== PV42A SNF1-related protein kinase regulatory subunit gamma-like PV42a in Arabidopsis thaliana [Q9XI37] ==

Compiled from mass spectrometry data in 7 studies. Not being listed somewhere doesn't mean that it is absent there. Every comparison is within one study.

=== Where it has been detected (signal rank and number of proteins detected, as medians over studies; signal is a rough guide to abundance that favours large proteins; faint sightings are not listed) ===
- seed — no. 680 of 1400 (3 studies, 460 to 950)
- dry seed — no. 1300 of 2800 (1 study)

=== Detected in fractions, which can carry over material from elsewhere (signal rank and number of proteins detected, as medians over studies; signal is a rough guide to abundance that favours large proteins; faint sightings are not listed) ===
- seed, polysomes — no. 1100 of 6400 (1 study)
- seed, monosomes — no. 1300 of 6300 (1 study)

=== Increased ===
- seeds of Arabidopsis thaliana accession Cvi-0 vs seeds of Arabidopsis thaliana accession Col-0 | Cvi-0 vs Col-0, imbibed seeds, monosomal fraction | 6.5x (n=3)
- seeds of Arabidopsis thaliana accession Cvi-0 vs seeds of Arabidopsis thaliana accession Col-0 | Cvi-0 vs Col-0, imbibed seeds, polysomal fraction | 4.1x (n=3)
- 8-day-old dark-grown seedlings of Arabidopsis thaliana | lon1-1 mutant vs wild type Col-0 | 3.4x (n=3)
- Arabidopsis thaliana cell suspension cultures | light-grown vs dark-grown | 1.9x (n=4)